Title: SCO3481, Glycosyl hydrolase in Streptomyces coelicolor

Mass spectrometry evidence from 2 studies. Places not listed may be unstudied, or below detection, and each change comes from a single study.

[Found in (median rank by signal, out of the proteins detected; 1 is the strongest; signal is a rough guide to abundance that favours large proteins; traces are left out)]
* cultured cells | no. 410 of 2000 (2 studies, 170 to 650)

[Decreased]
* strain 2H1A vs wild type — Streptomyces coelicolor colonies grown on SFM agar — 6.4× (n=3)
* strain 2H1I vs wild type — Streptomyces coelicolor colonies grown on SFM agar — 2.7× (n=3)
* strain 8H1B vs wild type — Streptomyces coelicolor colonies grown on SFM agar — 4.5× (n=3)
* strain 9H1A vs wild type — Streptomyces coelicolor colonies grown on SFM agar — 4.5× (n=3)
* strain 9H1B vs wild type — Streptomyces coelicolor colonies grown on SFM agar — 7.4× (n=3)
* atrA overexpression vs empty vector, both in scbA deletion strain, 27 h — Streptomyces coelicolor A3(2) scbA deletion strains grown on solid 79NG medium — 2× (n=3)